## Bos taurus LAMA5, Laminin subunit alpha 5 [F1MC13]

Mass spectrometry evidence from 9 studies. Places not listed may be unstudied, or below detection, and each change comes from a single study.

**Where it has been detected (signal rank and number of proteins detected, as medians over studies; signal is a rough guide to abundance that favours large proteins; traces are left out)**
- anterior pituitary — #75 of 3800 (1 study)
- rumen epithelium — #690 of 3000 (1 study)
- MDBK cells — #750 of 3100 (1 study)
- MDBK cells (Bos taurus with Caprine alphaherpesvirus 1) — #940 of 3100 (1 study)
- arcuate nucleus — #1300 of 4300 (1 study)
- endometrial epithelial cells — #840 of 1700 (1 study)
- myoblasts — #1500 of 4800 (1 study)
- granulosa cells — #2500 of 4100 (1 study)
- kidney — #3000 of 5200 (1 study)

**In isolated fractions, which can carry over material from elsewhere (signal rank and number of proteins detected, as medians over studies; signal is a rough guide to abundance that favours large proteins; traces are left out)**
- oviduct, decellularized extracellular matrix — #140 of 2500 (1 study)
- ovarian medulla, decellularized extracellular matrix — #190 of 2200 (1 study)
- ovarian cortex, decellularized extracellular matrix — #220 of 1900 (1 study)
- endometrium, decellularized extracellular matrix — #290 of 1900 (1 study)

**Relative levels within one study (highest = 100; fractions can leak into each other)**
- oviduct decellularized extracellular matrix 100, ovarian medulla decellularized extracellular matrix 60, ovarian cortex decellularized extracellular matrix 56, endometrium decellularized extracellular matrix 30

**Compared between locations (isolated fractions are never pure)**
- endometrium vs oviduct [Bos taurus decellularized extracellular matrix]: 3.2-fold lower (n=10)